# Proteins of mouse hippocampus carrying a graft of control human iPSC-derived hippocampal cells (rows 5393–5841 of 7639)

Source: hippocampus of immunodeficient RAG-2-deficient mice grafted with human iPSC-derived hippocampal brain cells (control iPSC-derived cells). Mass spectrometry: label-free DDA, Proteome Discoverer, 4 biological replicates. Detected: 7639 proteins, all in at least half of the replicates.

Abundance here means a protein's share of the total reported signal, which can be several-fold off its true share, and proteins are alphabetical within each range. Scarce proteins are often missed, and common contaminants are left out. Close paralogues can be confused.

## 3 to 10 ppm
  Abcb8 Mitochondrial potassium channel ATP-binding subunit from Mus musculus
  ABHD14B Putative protein-lysine deacylase ABHD14B from Homo sapiens
  AGRN Agrin from Homo sapiens
  Agt Angiotensinogen from Mus musculus
  Aldh3b1 Aldehyde dehydrogenase family 3 member B1 from Mus musculus
  ANK1 Ankyrin-1 from Homo sapiens
  Ankrd13d Ankyrin repeat domain-containing protein 13D from Mus musculus
  ANO10 Anoctamin-10 from Homo sapiens
  BCAS1 Breast carcinoma-amplified sequence 1 from Homo sapiens
  CACNA1E Voltage-dependent R-type calcium channel subunit alpha-1E from Homo sapiens
  CHD3 Chromodomain-helicase-DNA-binding protein 3 from Homo sapiens
  CHURC1 Protein Churchill from Homo sapiens
  CLYBL Citramalyl-CoA lyase, mitochondrial from Homo sapiens
  Cnn3 Calponin-3 from Mus musculus
  COL15A1 Collagen alpha-1(XV) chain from Homo sapiens
  COQ3 Ubiquinone biosynthesis O-methyltransferase, mitochondrial from Homo sapiens
  CPNE8 Copine-8 from Homo sapiens
  CRYGD Gamma-crystallin D from Homo sapiens
  CSTF3 Cleavage stimulation factor subunit 3 from Homo sapiens
  CYRIA CYFIP-related Rac1 interactor A from Homo sapiens
  Dab2ip Disabled homolog 2-interacting protein from Mus musculus
  DCUN1D3 DCN1-like protein 3 from Homo sapiens
  Ddb1 DNA damage-binding protein 1 from Mus musculus
  DEGS1 Sphingolipid delta(4)-desaturase DES1 from Homo sapiens
  Dlg1 Disks large homolog 1 from Mus musculus
  DOC2A Double C2-like domain-containing protein alpha from Homo sapiens
  DPP8 Dipeptidyl peptidase 8 from Homo sapiens
  DPT Dermatopontin from Homo sapiens
  EMC10 ER membrane protein complex subunit 10 from Homo sapiens
  EMILIN1 EMILIN-1 from Homo sapiens
  ERLIN1 Erlin-1 from Homo sapiens
  Erp29 Endoplasmic reticulum resident protein 29 from Mus musculus
  Ethe1 Persulfide dioxygenase ETHE1, mitochondrial from Mus musculus
  FAM110B Protein FAM110B from Homo sapiens
  FAM120A Constitutive coactivator of PPAR-gamma-like protein 1 from Mus musculus
  Fam98b Protein FAM98B from Mus musculus
  Fermt2 Fermitin family homolog 2 from Mus musculus
  FIP1L1 Pre-mRNA 3'-end-processing factor FIP1 from Homo sapiens
  FKBP9 Peptidyl-prolyl cis-trans isomerase FKBP9 from Homo sapiens
  Fnbp1 Formin-binding protein 1 from Mus musculus
  GABRB1 Gamma-aminobutyric acid receptor subunit beta-1 from Homo sapiens
  Gfer FAD-linked sulfhydryl oxidase ALR from Mus musculus
  GLDC Glycine dehydrogenase (decarboxylating), mitochondrial from Homo sapiens
  Gripap1 GRIP1-associated protein 1 from Mus musculus
  Gsr Glutathione reductase, mitochondrial from Mus musculus
  Gstk1 Glutathione S-transferase kappa 1 from Mus musculus
  GSTT1 Glutathione S-transferase theta-1 from Homo sapiens
  Hdgf Hepatoma-derived growth factor from Mus musculus
  Hint3 Adenosine 5'-monophosphoramidase HINT3 from Mus musculus
  HLCS Biotin--protein ligase from Homo sapiens
  IFT25 Intraflagellar transport protein 25 homolog from Homo sapiens
  IGF2BP2 Insulin-like growth factor 2 mRNA-binding protein 2 from Homo sapiens
  Inhca Inhibitor of carbonic anhydrase from Mus musculus
  Inpp5j Phosphatidylinositol 4,5-bisphosphate 5-phosphatase A from Mus musculus
  IQSEC2 IQ motif and SEC7 domain-containing protein 2 from Homo sapiens
  LMBRD2 G-protein coupled receptor-associated protein LMBRD2 from Homo sapiens
  Lmnb1 Lamin-B1 from Mus musculus
  MEST Mesoderm-specific transcript homolog protein from Homo sapiens
  MPPED2 Metallophosphoesterase MPPED2 from Homo sapiens
  MRPL10 Large ribosomal subunit protein uL10m from Homo sapiens
  MRPS2 Small ribosomal subunit protein uS2m from Homo sapiens
  Mtap S-methyl-5'-thioadenosine phosphorylase from Mus musculus
  Mtpn Myotrophin from Mus musculus
  Pak2 Serine/threonine-protein kinase PAK 2 from Mus musculus
  PFDN4 Prefoldin subunit 4 from Homo sapiens
  Pin1 Peptidyl-prolyl cis-trans isomerase NIMA-interacting 1 from Mus musculus
  PITPNM3 Membrane-associated phosphatidylinositol transfer protein 3 from Homo sapiens
  POU3F3 POU domain, class 3, transcription factor 3 from Homo sapiens
  PPP1R12C Protein phosphatase 1 regulatory subunit 12C from Homo sapiens
  Prune1 Exopolyphosphatase PRUNE1 from Mus musculus
  Psd PH and SEC7 domain-containing protein 1 from Mus musculus
  PSMB2 Proteasome subunit beta type-2 from Homo sapiens
  Qars1 Glutamine--tRNA ligase from Mus musculus
  RAMAC RNA guanine-N7 methyltransferase activating subunit from Homo sapiens
  RBM15 RNA-binding protein 15 from Homo sapiens
  RNF2 E3 ubiquitin-protein ligase RING2 from Homo sapiens
  Serpinf1 Pigment epithelium-derived factor from Mus musculus
  Snx5 Sorting nexin-5 from Mus musculus
  SPOCK2 Testican-2 from Homo sapiens
  SQSTM1 Sequestosome-1 from Homo sapiens
  TAGLN Transgelin from Homo sapiens
  Tmem68 DGAT1/2-independent enzyme synthesizing storage lipids from Mus musculus
  Tmpo Lamina-associated polypeptide 2, isoforms beta/delta/epsilon/gamma from Mus musculus
  TSC1 Hamartin from Homo sapiens
  Tspan7 Tetraspanin-7 from Mus musculus
  Tsr2 Pre-rRNA-processing protein TSR2 homolog from Mus musculus
  Ube2q1 Ubiquitin-conjugating enzyme E2 Q1 from Mus musculus
  VPS13C Intermembrane lipid transfer protein VPS13C from Homo sapiens
  VPS13D Intermembrane lipid transfer protein VPS13D from Homo sapiens
  Xrcc6 X-ray repair cross-complementing protein 6 from Mus musculus
  ZMIZ1 Zinc finger MIZ domain-containing protein 1 from Homo sapiens

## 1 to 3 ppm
  AASS Alpha-aminoadipic semialdehyde synthase, mitochondrial from Homo sapiens
  Ablim1 Actin-binding LIM protein 1 from Mus musculus
  ACADL Long-chain specific acyl-CoA dehydrogenase, mitochondrial from Homo sapiens
  ACBD7 Acyl-CoA-binding domain-containing protein 7 from Homo sapiens
  ACOX3 Peroxisomal acyl-coenzyme A oxidase 3 from Homo sapiens
  ACSF2 Medium-chain acyl-CoA ligase ACSF2, mitochondrial from Homo sapiens
  ADAM23 Disintegrin and metalloproteinase domain-containing protein 23 from Homo sapiens
  ADCY1 Adenylate cyclase type 1 from Homo sapiens
  ADISSP Adipose-secreted signaling protein from Homo sapiens
  Adissp Adipose-secreted signaling protein from Mus musculus
  Ado 2-aminoethanethiol dioxygenase from Mus musculus
  Adrm1 Proteasomal ubiquitin receptor ADRM1 from Mus musculus
  Afdn Afadin from Mus musculus
  Ajm1 Apical junction component 1 homolog from Mus musculus
  Amer2 APC membrane recruitment protein 2 from Mus musculus
  ANOS1 Anosmin-1 from Homo sapiens
  Anp32b Acidic leucine-rich nuclear phosphoprotein 32 family member B from Mus musculus
  Anxa2 Annexin A2 from Mus musculus
  Anxa4 Annexin A4 from Mus musculus
  Apex1 DNA repair nuclease/redox regulator APEX1 from Mus musculus
  Arhgap44 Rho GTPase-activating protein 44 from Mus musculus
  ARIH2 E3 ubiquitin-protein ligase ARIH2 from Homo sapiens
  Armc10 Armadillo repeat-containing protein 10 from Mus musculus
  ARMH3 Armadillo-like helical domain-containing protein 3 from Homo sapiens
  Arnt2 Aryl hydrocarbon receptor nuclear translocator 2 from Mus musculus
  Arpp19 cAMP-regulated phosphoprotein 19 from Mus musculus
  Arsb Arylsulfatase B from Mus musculus
  AS3MT Arsenite methyltransferase from Homo sapiens
  Asph Aspartyl/asparaginyl beta-hydroxylase from Mus musculus
  Atp5pf ATP synthase peripheral stalk subunit F6, mitochondrial from Mus musculus
  AUH Methylglutaconyl-CoA hydratase, mitochondrial from Homo sapiens
  BID BH3-interacting domain death agonist from Homo sapiens
  BRINP2 BMP/retinoic acid-inducible neural-specific protein 2 from Homo sapiens
  Brox BRO1 domain-containing protein BROX from Mus musculus
  BRSK1 Serine/threonine-protein kinase BRSK1 from Homo sapiens
  Brsk2 Serine/threonine-protein kinase BRSK2 from Mus musculus
  BTN2A1 Butyrophilin subfamily 2 member A1 from Homo sapiens
  Bud31 Protein BUD31 homolog from Mus musculus
  C1orf198 Uncharacterized protein C1orf198 from Homo sapiens
  C1qtnf4 Complement C1q tumor necrosis factor-related protein 4 from Mus musculus
  C8orf82 UPF0598 protein C8orf82 from Homo sapiens
  Cacna1b Voltage-dependent N-type calcium channel subunit alpha-1B from Mus musculus
  Cadps2 Calcium-dependent secretion activator 2 from Mus musculus
  Calb1 Calbindin from Mus musculus
  Calu Calumenin from Mus musculus
  Carmil2 Capping protein, Arp2/3 and myosin-I linker protein 2 from Mus musculus
  CARTPT Cocaine- and amphetamine-regulated transcript protein from Homo sapiens
  Cav1 Caveolin-1 from Mus musculus
  CBR3 Carbonyl reductase [NADPH] 3 from Homo sapiens
  CCDC90B Coiled-coil domain-containing protein 90B, mitochondrial from Homo sapiens
  CD63 CD63 antigen from Homo sapiens
  Cdc34 Ubiquitin-conjugating enzyme E2 R1 from Mus musculus
  CDC37L1 Hsp90 co-chaperone Cdc37-like 1 from Homo sapiens
  Cdc42ep4 Cdc42 effector protein 4 from Mus musculus
  Cdh2 Cadherin-2 from Mus musculus
  CDIP1 Cell death-inducing p53-target protein 1 from Homo sapiens
  CDK11A Cyclin-dependent kinase 11A from Homo sapiens
  Celf3 CUGBP Elav-like family member 3 from Mus musculus
  Cep170 Centrosomal protein of 170 kDa from Mus musculus
  Cfd Complement factor D from Mus musculus
  CHLSN Protein cholesin from Homo sapiens
  CLDND1 Claudin domain-containing protein 1 from Homo sapiens
  Clpp ATP-dependent Clp protease proteolytic subunit, mitochondrial from Mus musculus
  Clstn1 Calsyntenin-1 from Mus musculus
  Cmas N-acylneuraminate cytidylyltransferase from Mus musculus
  CMIP C-Maf-inducing protein from Homo sapiens
  Cmpk2 UMP-CMP kinase 2, mitochondrial from Mus musculus
  COA5 Cytochrome c oxidase assembly factor 5 from Homo sapiens
  COMMD9 COMM domain-containing protein 9 from Homo sapiens
  Comtd1 Catechol O-methyltransferase domain-containing protein 1 from Mus musculus
  Cops7a COP9 signalosome complex subunit 7a from Mus musculus
  Cox5b Cytochrome c oxidase subunit 5B, mitochondrial from Mus musculus
  CPNE7 Copine-7 from Homo sapiens
  CPPED1 Serine/threonine-protein phosphatase CPPED1 from Homo sapiens
  CPQ Carboxypeptidase Q from Homo sapiens
  Cpt1a Carnitine O-palmitoyltransferase 1, liver isoform from Mus musculus
  CPTP Ceramide-1-phosphate transfer protein from Homo sapiens
  CRELD2 Protein disulfide isomerase CRELD2 from Homo sapiens
  Cryab Alpha-crystallin B chain from Mus musculus
  Csde1 Cold shock domain-containing protein E1 from Mus musculus
  CSMD3 CUB and sushi domain-containing protein 3 from Homo sapiens
  CTCF Transcriptional repressor CTCF from Homo sapiens
  Ctsl Procathepsin L from Mus musculus
  CYB5R2 NADH-cytochrome b5 reductase 2 from Homo sapiens
  Cyp46a1 Cholesterol 24-hydroxylase from Mus musculus
  D2HGDH D-2-hydroxyglutarate dehydrogenase, mitochondrial from Homo sapiens
  Dag1 Dystroglycan 1 from Mus musculus
  DAGLB Diacylglycerol lipase-beta from Homo sapiens
  DCHS1 Protocadherin-16 from Homo sapiens
  DCP1A mRNA-decapping enzyme 1A from Homo sapiens
  Dctn3 Dynactin subunit 3 from Mus musculus
  DCX Neuronal migration protein doublecortin from Homo sapiens
  DGAT1 Diacylglycerol O-acyltransferase 1 from Homo sapiens
  DHTKD1 2-oxoadipate dehydrogenase complex component E1 from Homo sapiens
  DLG3 Disks large homolog 3 from Homo sapiens
  Dmtn Dematin from Mus musculus
  Dmxl1 DmX-like protein 1 from Mus musculus
  DNAJC30 DnaJ homolog subfamily C member 30, mitochondrial from Homo sapiens
  Dpagt1 UDP-N-acetylglucosamine--dolichyl-phosphate N-acetylglucosaminephosphotransferase from Mus musculus
  DPY19L1 Protein C-mannosyl-transferase DPY19L1 from Homo sapiens
  DPY19L3 Protein C-mannosyl-transferase DPY19L3 from Homo sapiens
  EDIL3 EGF-like repeat and discoidin I-like domain-containing protein 3 from Homo sapiens
  EEIG2 EEIG family member 2 from Homo sapiens
  EI24 Etoposide-induced protein 2.4 homolog from Homo sapiens
  Eif3h Eukaryotic translation initiation factor 3 subunit H from Mus musculus
  EIF4E2 Eukaryotic translation initiation factor 4E type 2 from Homo sapiens
  Eif5 Eukaryotic translation initiation factor 5 from Mus musculus
  ELP3 Elongator complex protein 3 from Homo sapiens
  Elp4 Elongator complex protein 4 from Mus musculus
  Epha4 Ephrin type-A receptor 4 from Mus musculus
  EPHX2 Bifunctional epoxide hydrolase 2 from Homo sapiens
  Eps15l1 Epidermal growth factor receptor substrate 15-like 1 from Mus musculus
  Eri3 ERI1 exoribonuclease 3 from Mus musculus
  Erp44 Endoplasmic reticulum resident protein 44 from Mus musculus
  FAIM2 Protein lifeguard 2 from Homo sapiens
  FBLN2 Fibulin-2 from Homo sapiens
  FBXO44 F-box only protein 44 from Homo sapiens
  FBXO6 F-box only protein 6 from Homo sapiens
  FGD1 FYVE, RhoGEF and PH domain-containing protein 1 from Homo sapiens
  FKBP10 Peptidyl-prolyl cis-trans isomerase FKBP10 from Homo sapiens
  Fkbp1a Peptidyl-prolyl cis-trans isomerase FKBP1A from Mus musculus
  Flad1 FAD synthase from Mus musculus
  Fntb Protein farnesyltransferase subunit beta from Mus musculus
  G3BP1 Ras GTPase-activating protein-binding protein 1 from Homo sapiens
  Gabarap Gamma-aminobutyric acid receptor-associated protein from Mus musculus
  GALNT16 Polypeptide N-acetylgalactosaminyltransferase 16 from Homo sapiens
  Gar1 H/ACA ribonucleoprotein complex subunit 1 from Mus musculus
  Gart Trifunctional purine biosynthetic protein adenosine-3 from Mus musculus
  GATB Glutamyl-tRNA(Gln) amidotransferase subunit B, mitochondrial from Homo sapiens
  Gclm Glutamate--cysteine ligase regulatory subunit from Mus musculus
  GHITM Growth hormone-inducible transmembrane protein from Homo sapiens
  GLMN Glomulin from Homo sapiens
  Gm2a Ganglioside GM2 activator from Mus musculus
  Golga7 Golgin subfamily A member 7 from Mus musculus
  Gpr37l1 G-protein coupled receptor 37-like 1 from Mus musculus
  GPRASP2 G-protein coupled receptor-associated sorting protein 2 from Homo sapiens
  Gps1 COP9 signalosome complex subunit 1 from Mus musculus
  Gpt2 Alanine aminotransferase 2 from Mus musculus
  Gpx1 Glutathione peroxidase 1 from Mus musculus
  GRM2 Metabotropic glutamate receptor 2 from Homo sapiens
  GTF2F1 General transcription factor IIF subunit 1 from Homo sapiens
  HDDC2 5'-deoxynucleotidase HDDC2 from Homo sapiens
  HEXA Beta-hexosaminidase subunit alpha from Homo sapiens
  HIGD2A HIG1 domain family member 2A, mitochondrial from Homo sapiens
  Hnrnpab Heterogeneous nuclear ribonucleoprotein A/B from Mus musculus
  Hnrnph2 Heterogeneous nuclear ribonucleoprotein H2 from Mus musculus
  Hnrnpu Heterogeneous nuclear ribonucleoprotein U from Mus musculus
  Hnrnpul2 Heterogeneous nuclear ribonucleoprotein U-like protein 2 from Mus musculus
  HOOK1 Protein Hook homolog 1 from Homo sapiens
  Hp1bp3 Heterochromatin protein 1-binding protein 3 from Mus musculus
  HS6ST3 Heparan-sulfate 6-O-sulfotransferase 3 from Homo sapiens
  Hspa12b Heat shock 70 kDa protein 12B from Mus musculus
  Iars1 Isoleucine--tRNA ligase, cytoplasmic from Mus musculus
  Ildr2 Immunoglobulin-like domain-containing receptor 2 from Mus musculus
  IMPACT Protein IMPACT from Homo sapiens
  IPO11 Importin-11 from Homo sapiens
  IRF2BP2 Interferon regulatory factor 2-binding protein 2 from Homo sapiens
  Irgq Immunity-related GTPase family Q protein from Mus musculus
  Isoc2a Isochorismatase domain-containing protein 2A from Mus musculus
  Isyna1 Inositol-3-phosphate synthase 1 from Mus musculus
  ITM2C Integral membrane protein 2C from Homo sapiens
  Itpa Inosine triphosphate pyrophosphatase from Mus musculus
  Jam3 Junctional adhesion molecule C from Mus musculus
  KCND3 A-type voltage-gated potassium channel KCND3 from Homo sapiens
  Kcnq2 Potassium voltage-gated channel subfamily KQT member 2 from Mus musculus
  Kctd16 BTB/POZ domain-containing protein KCTD16 from Mus musculus
  LARP4B La-related protein 4B from Homo sapiens
  LGALS8 Galectin-8 from Homo sapiens
  Llgl1 Lethal(2) giant larvae protein homolog 1 from Mus musculus
  LMTK3 Serine/threonine-protein kinase LMTK3 from Homo sapiens
  Lrp1 Prolow-density lipoprotein receptor-related protein 1 from Mus musculus
  LRP8 Low-density lipoprotein receptor-related protein 8 from Homo sapiens
  LRRC8D Volume-regulated anion channel subunit LRRC8D from Homo sapiens
  MAIP1 m-AAA protease-interacting protein 1, mitochondrial from Homo sapiens
  Map7d2 MAP7 domain-containing protein 2 from Mus musculus
  MAPK3 Mitogen-activated protein kinase 3 from Homo sapiens
  MAPK8IP1 C-Jun-amino-terminal kinase-interacting protein 1 from Homo sapiens
  MAPK9 Mitogen-activated protein kinase 9 from Homo sapiens
  Mark2 Serine/threonine-protein kinase MARK2 from Mus musculus
  Mat2b Methionine adenosyltransferase 2 subunit beta from Mus musculus
  Mef2d Myocyte-specific enhancer factor 2D from Mus musculus
  MEGF9 Multiple epidermal growth factor-like domains protein 9 from Homo sapiens
  Mfn2 Mitofusin-2 from Mus musculus
  MICU3 Calcium uptake protein 3, mitochondrial from Homo sapiens
  MINDY2 Ubiquitin carboxyl-terminal hydrolase MINDY-2 from Homo sapiens
  MRC2 C-type mannose receptor 2 from Homo sapiens
  MROH1 Maestro heat-like repeat-containing protein family member 1 from Homo sapiens
  MRPL28 Large ribosomal subunit protein bL28m from Homo sapiens
  MRPL39 Large ribosomal subunit protein mL39 from Homo sapiens
  MRPL41 Large ribosomal subunit protein mL41 from Homo sapiens
  MRPL45 Large ribosomal subunit protein mL45 from Homo sapiens
  MRPL50 Large ribosomal subunit protein mL50 from Homo sapiens
  MRPL53 Large ribosomal subunit protein mL53 from Homo sapiens
  MRPS18A Large ribosomal subunit protein mL66 from Homo sapiens
  MRPS28 Small ribosomal subunit protein bS1m from Homo sapiens
  MRPS31 Small ribosomal subunit protein mS31 from Homo sapiens
  MRRF Ribosome-recycling factor, mitochondrial from Homo sapiens
  Mtmr1 Phosphatidylinositol-3-phosphate phosphatase MTMR1 from Mus musculus
  Mtmr12 Myotubularin-related protein 12 from Mus musculus
  Mylk Myosin light chain kinase, smooth muscle from Mus musculus
  Myo1b Unconventional myosin-Ib from Mus musculus
  Nadk2 NAD kinase 2, mitochondrial from Mus musculus
  NCBP2 Nuclear cap-binding protein subunit 2 from Homo sapiens
  NDUFAF8 NADH dehydrogenase [ubiquinone] 1 alpha subcomplex assembly factor 8 from Homo sapiens
  Necab2 N-terminal EF-hand calcium-binding protein 2 from Mus musculus
  NELFB Negative elongation factor B from Homo sapiens
  Nes Nestin from Mus musculus
  Nf2 Merlin from Mus musculus
  NKIRAS1 NF-kappa-B inhibitor-interacting Ras-like protein 1 from Homo sapiens
  Nkiras2 NF-kappa-B inhibitor-interacting Ras-like protein 2 from Mus musculus
  NMRAL1 NmrA-like family domain-containing protein 1 from Homo sapiens
  Npc2 NPC intracellular cholesterol transporter 2 from Mus musculus
  Npepl1 Probable aminopeptidase NPEPL1 from Mus musculus
  NSG2 Neuronal vesicle trafficking-associated protein 2 from Homo sapiens
  NT5E 5'-nucleotidase from Homo sapiens
  NUP155 Nuclear pore complex protein Nup155 from Homo sapiens
  NUP43 Nucleoporin Nup43 from Homo sapiens
  NUP50 Nuclear pore complex protein Nup50 from Homo sapiens
  NUP54 Nucleoporin p54 from Homo sapiens
  NXF1 Nuclear RNA export factor 1 from Homo sapiens
  OLFM2 Noelin-2 from Homo sapiens
  Opa3 Optic atrophy 3 protein homolog from Mus musculus
  Pafah1b1 Platelet-activating factor acetylhydrolase IB subunit beta from Mus musculus
  Pakap PALM2-AKAP2 fusion protein from Mus musculus
  PALMD Palmdelphin from Homo sapiens
  Pdgfra Platelet-derived growth factor receptor alpha from Mus musculus
  PDK2 [Pyruvate dehydrogenase (acetyl-transferring)] kinase isozyme 2, mitochondrial from Homo sapiens
  PDP1 [Pyruvate dehydrogenase [acetyl-transferring]]-phosphatase 1, mitochondrial from Homo sapiens
  PEX3 Peroxisomal biogenesis factor 3 from Homo sapiens
  Pgls 6-phosphogluconolactonase from Mus musculus
  Pglyrp1 Peptidoglycan recognition protein 1 from Mus musculus
  Pgrmc1 Membrane-associated progesterone receptor component 1 from Mus musculus
  Pgrmc2 Membrane-associated progesterone receptor component 2 from Mus musculus
  PHF14 PHD finger protein 14 from Homo sapiens
  Pi4kb Phosphatidylinositol 4-kinase beta from Mus musculus
  PIK3CB Phosphatidylinositol 4,5-bisphosphate 3-kinase catalytic subunit beta isoform from Homo sapiens
  PLA2G15 Lysosomal phospholipase A and acyltransferase from Homo sapiens
  PLAUR Urokinase plasminogen activator surface receptor from Homo sapiens
  Plch1 1-phosphatidylinositol 4,5-bisphosphate phosphodiesterase eta-1 from Mus musculus
  Pld3 5'-3' exonuclease PLD3 from Mus musculus
  Pltp Phospholipid transfer protein from Mus musculus
  PLXNA3 Plexin-A3 from Homo sapiens
  Plxnb2 Plexin-B2 from Mus musculus
  PMP2 Myelin P2 protein from Homo sapiens
  POGLUT1 Protein O-glucosyltransferase 1 from Homo sapiens
  Ppp4c Serine/threonine-protein phosphatase 4 catalytic subunit from Mus musculus
  PPP4R3A Serine/threonine-protein phosphatase 4 regulatory subunit 3A from Homo sapiens
  PPP6R1 Serine/threonine-protein phosphatase 6 regulatory subunit 1 from Homo sapiens
  Prp4k Serine/threonine-protein kinase PRP4 homolog from Mus musculus
  Prpf19 Pre-mRNA-processing factor 19 from Mus musculus
  Prpf31 U4/U6 small nuclear ribonucleoprotein Prp31 from Mus musculus
  PRPF4 U4/U6 small nuclear ribonucleoprotein Prp4 from Homo sapiens
  Prpsap2 Phosphoribosyl pyrophosphate synthase-associated protein 2 from Mus musculus
  PRRT1 Proline-rich transmembrane protein 1 from Homo sapiens
  Prrt1 Proline-rich transmembrane protein 1 from Mus musculus
  Prrt2 Proline-rich transmembrane protein 2 from Mus musculus
  PSD2 PH and SEC7 domain-containing protein 2 from Homo sapiens
  Psmb1 Proteasome subunit beta type-1 from Mus musculus
  Psmd13 26S proteasome non-ATPase regulatory subunit 13 from Mus musculus
  Psmd6 26S proteasome non-ATPase regulatory subunit 6 from Mus musculus
  Ptp4a1 Protein tyrosine phosphatase type IVA 1 from Mus musculus
  PTPMT1 Phosphatidylglycerophosphatase and protein-tyrosine phosphatase 1 from Homo sapiens
  Ptrh2 Peptidyl-tRNA hydrolase 2, mitochondrial from Mus musculus
  RAB39B Ras-related protein Rab-39B from Homo sapiens
  Ralb Ras-related protein Ral-B from Mus musculus
  RAPGEF1 Rap guanine nucleotide exchange factor 1 from Homo sapiens
  Rasa3 Ras GTPase-activating protein 3 from Mus musculus
  Rdh11 Retinol dehydrogenase 11 from Mus musculus
  Relch RAB11-binding protein RELCH from Mus musculus
  Rgs10 Regulator of G-protein signaling 10 from Mus musculus
  RIMBP2 RIMS-binding protein 2 from Homo sapiens
  Rin1 Ras and Rab interactor 1 from Mus musculus
  RPAP3 RNA polymerase II-associated protein 3 from Homo sapiens
  RPE Ribulose-phosphate 3-epimerase from Homo sapiens
  Rpl13a Large ribosomal subunit protein uL13 from Mus musculus
  Rps27a Ubiquitin-ribosomal protein eS31 fusion protein from Mus musculus
  RWDD4 RWD domain-containing protein 4 from Homo sapiens
  S100A16 Protein S100-A16 from Homo sapiens
  S1pr1 Sphingosine 1-phosphate receptor 1 from Mus musculus
  SACS Sacsin from Homo sapiens
  SAMD4A Protein Smaug homolog 1 from Homo sapiens
  SAT2 Thialysine N-epsilon-acetyltransferase from Homo sapiens
  SCGN Secretagogin from Homo sapiens
  SDF2L1 Stromal cell-derived factor 2-like protein 1 from Homo sapiens
  Sdr39u1 Epimerase family protein SDR39U1 from Mus musculus
  SEPHS2 Selenide, water dikinase 2 from Homo sapiens
  Serpinh1 Serpin H1 from Mus musculus
  SGPP1 Sphingosine-1-phosphate phosphatase 1 from Homo sapiens
  Slc25a20 Mitochondrial carnitine/acylcarnitine carrier protein from Mus musculus
  SLC25A44 Solute carrier family 25 member 44 from Homo sapiens
  SLC25A51 Mitochondrial nicotinamide adenine dinucleotide transporter SLC25A51 from Homo sapiens
  SLC44A5 Choline transporter-like protein 5 from Homo sapiens
  Slc5a3 Sodium/myo-inositol cotransporter from Mus musculus
  Slc7a10 Asc-type amino acid transporter 1 from Mus musculus
  Slc7a8 Large neutral amino acids transporter small subunit 2 from Mus musculus
  SLMAP Sarcolemmal membrane-associated protein from Homo sapiens
  SMARCA2 SWI/SNF-related matrix-associated actin-dependent regulator of chromatin subfamily A member 2 from Homo sapiens
  SMIM12 Small integral membrane protein 12 from Homo sapiens
  SMNDC1 Survival of motor neuron-related-splicing factor 30 from Homo sapiens
  Snw1 SNW domain-containing protein 1 from Mus musculus
  SNX32 Sorting nexin-32 from Homo sapiens
  SNX4 Sorting nexin-4 from Homo sapiens
  SORBS2 Sorbin and SH3 domain-containing protein 2 from Homo sapiens
  SOX2 Transcription factor SOX-2 from Homo sapiens
  Spock1 Testican-1 from Mus musculus
  Srgap2 SLIT-ROBO Rho GTPase-activating protein 2 from Mus musculus
  Sri Sorcin from Mus musculus
  Srrm2 Serine/arginine repetitive matrix protein 2 from Mus musculus
  Stag2 Cohesin subunit SA-2 from Mus musculus
  Stard10 START domain-containing protein 10 from Mus musculus
  STX6 Syntaxin-6 from Homo sapiens
  Stx7 Syntaxin-7 from Mus musculus
  STX8 Syntaxin-8 from Homo sapiens
  SUMF2 Inactive C-alpha-formylglycine-generating enzyme 2 from Homo sapiens
  TAB3 TGF-beta-activated kinase 1 and MAP3K7-binding protein 3 from Homo sapiens
  Tanc1 Protein TANC1 from Mus musculus
  TAPBP Tapasin from Homo sapiens
  TARS2 Threonine--tRNA ligase, mitochondrial from Homo sapiens
  TBC1D10A TBC1 domain family member 10A from Homo sapiens
  Tbc1d10b TBC1 domain family member 10B from Mus musculus
  TENM1 Teneurin-1 from Homo sapiens
  TEX2 Testis-expressed protein 2 from Homo sapiens
  TFCP2 Alpha-globin transcription factor CP2 from Homo sapiens
  TGFBRAP1 Transforming growth factor-beta receptor-associated protein 1 from Homo sapiens
  TGOLN2 Trans-Golgi network integral membrane protein 2 from Homo sapiens
  Timm44 Mitochondrial import inner membrane translocase subunit TIM44 from Mus musculus
  TMEM9B Transmembrane protein 9B from Homo sapiens
  Tnik Traf2 and NCK-interacting protein kinase from Mus musculus
  TOR1A Torsin-1A from Homo sapiens
  TOR1AIP2 Torsin-1A-interacting protein 2 from Homo sapiens
  TRAPPC14 Trafficking protein particle complex subunit 14 from Homo sapiens
  TRIP12 E3 ubiquitin-protein ligase TRIP12 from Homo sapiens
  TST Thiosulfate sulfurtransferase from Homo sapiens
  Tuba3a Tubulin alpha-3 chain from Mus musculus
  TUBB1 Tubulin beta-1 chain from Homo sapiens
  TUBGCP3 Gamma-tubulin complex component 3 from Homo sapiens
  Txnrd2 Thioredoxin reductase 2, mitochondrial from Mus musculus
  Ubash3b Ubiquitin-associated and SH3 domain-containing protein B from Mus musculus
  Ube2v1 Ubiquitin-conjugating enzyme E2 variant 1 from Mus musculus
  Ube4b Ubiquitin conjugation factor E4 B from Mus musculus
  Ubr4 E3 ubiquitin-protein ligase UBR4 from Mus musculus
  UBXN7 UBX domain-containing protein 7 from Homo sapiens
  Uck1 Uridine-cytidine kinase 1 from Mus musculus
  ULBP2 UL16-binding protein 2 from Homo sapiens
  Unc13a Protein unc-13 homolog A from Mus musculus
  Uprt Uracil phosphoribosyltransferase homolog from Mus musculus
  VCAM1 Vascular cell adhesion protein 1 from Homo sapiens
  Vdac3 Non-selective voltage-gated ion channel VDAC3 from Mus musculus
  VSTM2L V-set and transmembrane domain-containing protein 2-like protein from Homo sapiens
  Vti1b Vesicle transport through interaction with t-SNAREs homolog 1B from Mus musculus
  Washc3 WASH complex subunit 3 from Mus musculus
  WDR45 WD repeat domain phosphoinositide-interacting protein 4 from Homo sapiens
  Wdr47 WD repeat-containing protein 47 from Mus musculus
  WNK3 Serine/threonine-protein kinase WNK3 from Homo sapiens
  YIF1B Protein YIF1B from Homo sapiens
  Ythdc1 YTH domain-containing protein 1 from Mus musculus
  ZC3H14 Zinc finger CCCH domain-containing protein 14 from Homo sapiens
  ZNF185 Zinc finger protein 185 from Homo sapiens